== Sus scrofa PAWR Pro-apoptotic WT1 regulator [A0A287ARB3] ==

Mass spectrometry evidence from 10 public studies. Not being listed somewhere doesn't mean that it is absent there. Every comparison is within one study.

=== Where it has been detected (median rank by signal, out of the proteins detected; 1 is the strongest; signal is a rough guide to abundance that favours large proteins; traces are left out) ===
* anterior pituitary cells; rank 1500 of 6400 (1 study)
* endometrium; rank 1400 of 5100 (1 study)
* IPEC-J2 cells; rank 1000 of 2000 (1 study)
* lung; rank 1700 of 4600 (1 study)
* pancreas; rank 2200 of 6900 (1 study)
* lung lower lobe; rank 2000 of 3200 (1 study)
* lung; rank 4200 of 6100 (1 study)
* pancreatic ductal organoids; rank 5300 of 8300 (1 study)

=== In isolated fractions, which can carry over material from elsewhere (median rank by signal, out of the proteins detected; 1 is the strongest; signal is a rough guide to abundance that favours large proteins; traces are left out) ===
* artery, decellularized extracellular matrix; rank 570 of 2400 (1 study)

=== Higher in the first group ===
* 240 days vs 60 days of age [backfat of Ningxiang barrow pigs]: 1.3-fold (n=3)